## Endoplasmic reticulum chaperone BiP (bip1) in Schizosaccharomyces pombe

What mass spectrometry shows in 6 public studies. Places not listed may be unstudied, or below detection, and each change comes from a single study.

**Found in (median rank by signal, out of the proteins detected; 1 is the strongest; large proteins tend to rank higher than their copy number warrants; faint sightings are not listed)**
  cultured cells — no. 78 of 1800 (4 studies, 31 to 92)

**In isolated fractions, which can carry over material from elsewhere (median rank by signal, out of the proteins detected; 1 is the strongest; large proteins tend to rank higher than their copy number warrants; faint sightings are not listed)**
  cultured cells, culture medium — no. 530 of 2800 (1 study)

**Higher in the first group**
  phosphate starvation for 12 h vs phosphate-replete medium — culture medium of Schizosaccharomyces pombe cells grown in defined synthetic medium for 12 h — 4-fold (n=3)

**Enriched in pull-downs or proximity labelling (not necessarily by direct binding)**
  Hap2-GFP pull-down vs untagged control — anti-GFP pull-downs from fission yeast cells — 2.7-fold (n=3)